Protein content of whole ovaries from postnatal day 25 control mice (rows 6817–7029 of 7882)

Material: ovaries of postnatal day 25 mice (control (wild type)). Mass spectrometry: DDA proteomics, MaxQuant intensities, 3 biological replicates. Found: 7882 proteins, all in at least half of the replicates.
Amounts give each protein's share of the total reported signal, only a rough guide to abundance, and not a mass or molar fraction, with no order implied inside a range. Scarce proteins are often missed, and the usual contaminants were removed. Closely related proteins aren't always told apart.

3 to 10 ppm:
• Protein AAR2 homolog (Aar2)
• ABI gene family member 3 (Abi3)
• Tyrosine-protein kinase ABL2 (Abl2)
• A disintegrin and metalloproteinase with thrombospondin motifs 2 (Adamts2)
• AarF domain-containing protein kinase 1 (Adck1)
• Activity-dependent neuroprotector homeobox protein 2 (Adnp2)
• Mitochondrial 10-formyltetrahydrofolate dehydrogenase (Aldh1l2)
• Chitobiosyldiphosphodolichol beta-mannosyltransferase (Alg1)
• AMMECR1-like protein (Ammecr1l)
• AP-1 complex subunit gamma-like 2 (Ap1g2)
• Amyloid beta precursor protein binding family B member 2 (Apbb2)
• ADP-ribosylation factor 1 (Arf1)
• ARL14 effector protein (Arl14ep)
• Splicing regulator ARVCF (Arvcf)
• Alpha-tubulin N-acetyltransferase 1 (Atat1)
• Beclin 1-associated autophagy-related key regulator (Atg14)
• Autophagy-related protein 9A (Atg9a)
• Phospholipid-transporting ATPase IA (Atp8a1)
• Serine/threonine-protein kinase ATR (Atr)
• 5-azacytidine-induced protein 2 (Azi2)
• Beta-1,3-galactosyltransferase 6 (B3galt6)
• BBSome complex member BBS7 (Bbs7)
• Breast cancer anti-estrogen resistance protein 3 homolog (Bcar3)
• BCL11 transcription factor A (Bcl11a)
• BCLAF1 and THRAP3 family member 3 (Bclaf3)
• Protein BEX4 (Bex4)
• BRD4-interacting chromatin-remodeling complex-associated protein-like (Bicral)
• BCL2/adenovirus E1B 19 kDa protein-interacting protein 2 (Bnip2)
• BTB/POZ domain-containing protein 9 (Btbd9)
• Calpain-7 (Capn7)
• Caspase recruitment domain-containing protein 19 (Card19)
• Probable cysteine--tRNA ligase, mitochondrial (Cars2)
• Coiled-coil domain-containing protein 15 (Ccdc15)
• Coiled-coil domain-containing protein 174 (Ccdc174)
• G1/S-specific cyclin-D2 (Ccnd2)
• Codanin-1 (Cdan1)
• Cdc42 effector protein 2 (Cdc42ep2)
• Chromodomain Y-like protein 2 (Cdyl2)
• Centrosomal protein of 164 kDa (Cep164)
• Centrosome-associated protein CEP250 (Cep250)
• Cilia- and flagella-associated protein 410 (Cfap410)
• Uncharacterized protein C9orf40 homolog (CI040_MOUSE)
• Chloride intracellular channel protein 5 (Clic5)
• DNA-directed RNA polymerase III subunit RPC9 (Crcp)
• Cyclic AMP-responsive element-binding protein 3-like protein 2 (Creb3l2)
• Ketimine reductase mu-crystallin (Crym)
• Uncharacterized protein C19orf47 homolog (CS047_MOUSE)
• Catenin alpha-2 (Ctnna2)
• Disheveled-associated activator of morphogenesis 2 (Daam2)
• DALR anticodon-binding domain-containing protein 3 (Dalrd3)
• DnaJ homolog subfamily B member 14 (Dnajb14)
• DnaJ homolog subfamily B member 9 (Dnajb9)
• Dystrobrevin alpha (Dtna)
• tRNA-dihydrouridine(16/17) synthase [NAD(P)(+)]-like (Dus1l)
• ELL-associated factor 1 (Eaf1)
• Protein EFR3 homolog B (Efr3b)
• Eukaryotic translation initiation factor 1b (Eif1b)
• Elongin-A (Eloa)
• Transcriptional regulator ERG (Erg)
• Fanconi anemia core complex-associated protein 100 (Faap100)
• Constitutive coactivator of peroxisome proliferator-activated receptor gamma (Fam120b)
• Protein FAM171A2 (Fam171a2)
• Fanconi anemia group I protein homolog (Fanci)
• F-box only protein 42 (Fbxo42)
• F-BAR and double SH3 domains protein 1 (Fchsd1)
• Squalene synthase (Fdft1)
• Friend leukemia integration 1 transcription factor (Fli1)
• FLYWCH family member 2 (Flywch2)
• FXYD domain-containing ion transport regulator 6 (Fxyd6)
• Glucose-6-phosphatase 3 (G6pc3)
• Glutamyl-tRNA(Gln) amidotransferase subunit B, mitochondrial (Gatb)
• Non-lysosomal glucosylceramidase (Gba2)
• Glucose-induced degradation protein 4 homolog (Gid4)
• Guanine nucleotide-binding protein G(I)/G(S)/G(O) subunit gamma-7 (Gng7)
• G patch domain-containing protein 4 (Gpatch4)
• GPN-loop GTPase 3 (Gpn3)
• HAUS augmin-like complex subunit 2 (Haus2)
• E3 ubiquitin-protein ligase HERC2 (Herc2)
• Homocysteine-responsive endoplasmic reticulum-resident ubiquitin-like domain member 1 protein (Herpud1)
• Holliday junction recognition protein (Hjurp)
• Hyaluronidase-2 (Hyal2)
• Little elongation complex subunit 1 (Ice1)
• Iduronate 2-sulfatase (Ids)
• Intraflagellar transport protein 81 homolog (Ift81)
• Insulin-like growth factor-binding protein complex acid labile subunit (Igfals)
• DNA-binding protein SMUBP-2 (Ighmbp2)
• Inner centromere protein (Incenp)
• Importin-13 (Ipo13)
• IQ calmodulin-binding motif-containing protein 1 (Iqcb1)
• Insulin receptor substrate 2 (Irs2)
• Kelch repeat and BTB domain-containing protein 2 (Kbtbd2)
• Protein hinderin (Kiaa1328)
• Ig kappa chain V-III region PC 2880/PC 1229 (KV3A1_MOUSE)
• KxDL motif-containing protein 1 (Kxd1)
• Ig lambda-1 chain C region (LAC1_MOUSE)
• Xylosyl- and glucuronyltransferase LARGE2 (Large2)
• Lymphocyte cytosolic protein 2 (Lcp2)
• Phosphatidate phosphatase LPIN3 (Lpin3)
• Leucine-rich repeat neuronal protein 4 (Lrrn4)
• Complex III assembly factor LYRM7 (Lyrm7)
• Macrophage immunometabolism regulator (Macir)
• S-adenosylmethionine synthase isoform type-1 (Mat1a)
• Mannose-binding protein C (Mbl2)
• Mediator of RNA polymerase II transcription subunit 6 (Med6)
• RNA-binding protein MEX3B (Mex3b)
• MICAL-like protein 1 (Micall1)
• Mesoderm induction early response protein 3 (Mier3)
• Myeloid leukemia factor 1 (Mlf1)
• M-phase-specific PLK1-interacting protein (Mplkip)
• Bifunctional methylenetetrahydrofolate dehydrogenase/cyclohydrolase 2, mitochondrial (Mthfd2l)
• Myc target protein 1 (Myct1)
• Unconventional myosin-Vb (Myo5b)
• N-acetylglucosamine-1-phosphodiester alpha-N-acetylglucosaminidase (Nagpa)
• Neurobeachin (Nbea)
• Condensin-2 complex subunit D3 (Ncapd3)
• Neutrophil cytosol factor 2 (Ncf2)
• Kinetochore protein NDC80 homolog (Ndc80)
• Bifunctional heparan sulfate N-deacetylase/N-sulfotransferase 1 (Ndst1)
• Nectin-3 (Nectin3)
• Serine/threonine-protein kinase Nek1 (Nek1)
• Neugrin (Ngrn)
• Nucleolar complex protein 3 homolog (Noc3l)
• Nucleolar protein 4-like (Nol4l)
• Kinetochore-associated protein NSL1 homolog (Nsl1)
• Out at first protein homolog (Oaf)
• Outer dense fiber protein 2 (Odf2)
• Origin recognition complex subunit 6 (Orc6)
• ORM1-like protein 1 (Ormdl1)
• Osteopetrosis-associated transmembrane protein 1 (Ostm1)
• OTU domain-containing protein 5 (Otud5)
• ATPase PAAT (Paat)
• P2R1A-PPP2R2A-interacting phosphatase regulator 1 (Pabir1)
• Pantothenate kinase 3 (Pank3)
• Polycomb group RING finger protein 1 (Pcgf1)
• Pecanex-like protein 3 (Pcnx3)
• Myomegalin (Pde4dip)
• Phagosome assembly factor 1 (Phaf1)
• Histone lysine demethylase PHF8 (Phf8)
• Secretory phospholipase A2 receptor (Pla2r1)
• Pleckstrin (Plek)
• DNA-directed RNA polymerase III subunit RPC7 (Polr3g)
• DNA-directed RNA polymerase III subunit RPC8 (Polr3h)
• PR domain zinc finger protein 10 (Prdm10)
• cAMP-dependent protein kinase type I-beta regulatory subunit (Prkar1b)
• Protein kinase C beta type (Prkcb)
• Mitochondrial ribonuclease P catalytic subunit (Prorp)
• Inactive serine protease 35 (Prss35)
• L-seryl-tRNA(Sec) kinase (Pstk)
• Pseudouridylate synthase PUS7L (Pus7l)
• R3H and coiled-coil domain-containing protein 1 (R3hcc1)
• Rab-3A-interacting protein (Rab3ip)
• DNA repair protein RAD51 homolog 4 (Rad51d)
• Helicase ARIP4 (Rad54l2)
• Retinoic acid early-inducible protein 1-epsilon (Raet1e)
• Ras GTPase-activating protein 3 (Rasa3)
• RB1-inducible coiled-coil protein 1 (Rb1cc1)
• Ribokinase (Rbks)
• RNA-binding protein 12B-A (Rbm12b1)
• RCC1 and BTB domain-containing protein 1 (Rcbtb1)
• GTP-binding protein REM 1 (Rem1)
• Ras-related and estrogen-regulated growth inhibitor (Rerg)
• Inactive rhomboid protein 2 (Rhbdf2)
• Receptor-interacting serine/threonine-protein kinase 2 (Ripk2)
• Receptor-interacting serine/threonine-protein kinase 3 (Ripk3)
• S100P-binding protein (S100pbp)
• Sentrin-specific protease 8 (Senp8)
• Probable helicase senataxin (Setx)
• Sideroflexin-5 (Sfxn5)
• Solute carrier family 35 member F6 (Slc35f6)
• Sodium/myo-inositol cotransporter (Slc5a3)
• Beta-1-syntrophin (Sntb1)
• Sorting nexin-8 (Snx8)
• Testican-2 (Spock2)
• Single-stranded DNA-binding protein, mitochondrial (Ssbp1)
• Histone-lysine N-methyltransferase SUV39H2 (Suv39h2)
• Rho GTPase-activating protein SYDE1 (Syde1)
• TGF-beta-activated kinase 1 and MAP3K7-binding protein 3 (Tab3)
• Transcription initiation factor TFIID subunit 11 (Taf11)
• Tapasin-related protein (Tapbpl)
• T-complex protein 11-like protein 1 (Tcp11l1)
• Tudor and KH domain-containing protein (Tdrkh)
• Transcription factor E3 (Tfe3)
• Acyl-coenzyme A thioesterase THEM4 (Them4)
• Tyrosine-protein kinase receptor Tie-1 (Tie1)
• Serine/threonine-protein kinase tousled-like 1 (Tlk1)
• Endosomal/lysosomal proton channel TMEM175 (Tmem175)
• Tumor necrosis factor receptor superfamily member 14 (Tnfrsf14)
• Trinucleotide repeat-containing gene 6C protein (Tnrc6c)
• DNA topoisomerase 2-binding protein 1 (Topbp1)
• TNF receptor-associated factor 5 (Traf5)
• E3 ubiquitin-protein ligase TRIM11 (Trim11)
• Tripartite motif-containing protein 2 (Trim2)
• E3 ubiquitin-protein ligase TRIM35 (Trim35)
• Hamartin (Tsc1)
• TELO2-interacting protein 2 (Tti2)
• Thioredoxin domain-containing protein 16 (Txndc16)
• Ceramide glucosyltransferase (Ugcg)
• Protein unc-13 homolog B (Unc13b)
• Protein unc-45 homolog B (Unc45b)
• Protein N-lysine methyltransferase METTL21D (Vcpkmt)
• Vacuolar protein sorting-associated protein 37B (Vps37b)
• von Willebrand factor (Vwf)
• Serine/threonine-protein kinase WNK2 (Wnk2)
• Protein YIPF6 (Yipf6)
• Zinc finger and BTB domain-containing protein 44 (Zbtb44)
• Zinc finger CCHC domain-containing protein 9 (Zcchc9)
• Palmitoyltransferase ZDHHC6 (Zdhhc6)
• Protein zer-1 homolog (Zer1)
• Zinc finger X-chromosomal protein (Zfx)
• Zinc finger protein 22 (Znf22)
• Zinc finger protein 414 (Znf414)
• Zinc finger protein 532 (Znf532)
• Zinc finger protein 768 (Znf768)